## SCO5329 DUF262 domain-containing protein in Streptomyces coelicolor

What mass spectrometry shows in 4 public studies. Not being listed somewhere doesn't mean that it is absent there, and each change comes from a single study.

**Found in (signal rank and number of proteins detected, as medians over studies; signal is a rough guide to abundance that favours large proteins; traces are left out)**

cultured cells [rank 1000 of 1900 (4 studies, 500 to 1100)]

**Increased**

strain 2H1A vs wild type — Streptomyces coelicolor colonies grown on SFM agar — 1.7-fold (n=3)
strain 2H1I vs wild type — Streptomyces coelicolor colonies grown on SFM agar — 1.7-fold (n=3)
strain 9H1A vs wild type — Streptomyces coelicolor colonies grown on SFM agar — 1.8-fold (n=3)

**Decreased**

41 h vs 29 h after inoculation (after vs before phosphate depletion) — mycelium of Streptomyces coelicolor M145 from batch fermentations — 3.8-fold (n=3)
65 h vs 33 h after inoculation (after vs before phosphate depletion) — mycelium of Streptomyces coelicolor M1152 from batch fermentations — 2.4-fold (n=3)